## Danio rerio ckma (creatine kinase) [A2BHA3]

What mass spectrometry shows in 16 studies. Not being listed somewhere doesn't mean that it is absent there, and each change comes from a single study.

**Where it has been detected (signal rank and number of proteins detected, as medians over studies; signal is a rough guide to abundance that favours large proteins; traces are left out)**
- larval trunk; rank 15 of 5700 (1 study)
- atrium; rank 27 of 5300 (1 study)
- larva; rank 20 of 1300 (1 study)
- ventricle; rank 42 of 5000 (1 study)
- embryo; rank 19 of 1000 (2 studies, 7 to 31)
- heart; rank 44 of 1200 (1 study)
- heart atrium; rank 38 of 830 (1 study)
- heart ventricle; rank 28 of 440 (1 study)
- testis; rank 78 of 1100 (1 study)
- eye; rank 200 of 1700 (2 studies, 170 to 220)
- liver; rank 160 of 700 (1 study)
- endothelial cells; rank 580 of 2000 (1 study)
- medulla oblongata; rank 360 of 580 (1 study)
- sperm; rank 2000 of 4700 (1 study)

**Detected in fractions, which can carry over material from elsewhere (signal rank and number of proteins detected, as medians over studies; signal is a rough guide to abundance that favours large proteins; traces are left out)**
- skeletal muscle, mitochondria; rank 37 of 1100 (1 study)
- heart ventricle, half-decellularized extracellular matrix; rank 66 of 370 (1 study)
- heart ventricle, decellularized extracellular matrix; rank 66 of 360 (1 study)

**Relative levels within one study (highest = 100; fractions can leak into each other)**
- fractions of heart ventricle: whole 100, decellularized extracellular matrix 37, half-decellularized extracellular matrix 36

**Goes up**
- day 28 (late stationary phase) vs day 4 (early exponential phase) — zebrafish PAC2 embryonic cell line cultured cells — 3× (n=3)

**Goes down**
- eif2b3 knockout vs wild type — deyolked whole zebrafish larvae — 1.3× (n=3)